Chlamydomonas reinhardtii CHLRE_10g429150v5 anthranilate phosphoribosyltransferase

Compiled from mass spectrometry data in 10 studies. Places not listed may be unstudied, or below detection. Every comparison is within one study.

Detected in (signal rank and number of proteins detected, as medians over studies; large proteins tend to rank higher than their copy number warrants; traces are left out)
- cultured cells; rank 1800 of 3100 (8 studies, middle half 1400 to 2000)

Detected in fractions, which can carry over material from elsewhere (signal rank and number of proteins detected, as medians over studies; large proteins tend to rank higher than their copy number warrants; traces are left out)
- cilia; rank 140 of 1100 (1 study)

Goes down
- very low CO2 (24 h) vs high CO2, in wild type, in Chlamydomonas reinhardtii CC-4349 cells grown photoautotrophically: 1.8x (n=6)

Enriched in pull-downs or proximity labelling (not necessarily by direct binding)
- uL5c-HA pull-down vs untagged control, both at 25 °C, in anti-HA pull-downs of plastid ribosomes (uL5c-HA) from Chlamydomonas reinhardtii CC-1690 cells vs anti-HA pull-downs from Chlamydomonas reinhardtii CC-1690 cells without HA-tagged protein: quantified only in L5-HA 25C (n=3)
- uL5c-HA pull-down vs untagged control, both after 15 min at 40 °C, in anti-HA pull-downs of plastid ribosomes (uL5c-HA) from Chlamydomonas reinhardtii CC-1690 cells vs anti-HA pull-downs from Chlamydomonas reinhardtii CC-1690 cells without HA-tagged protein: quantified only in L5-HA 15 min heat (n=3)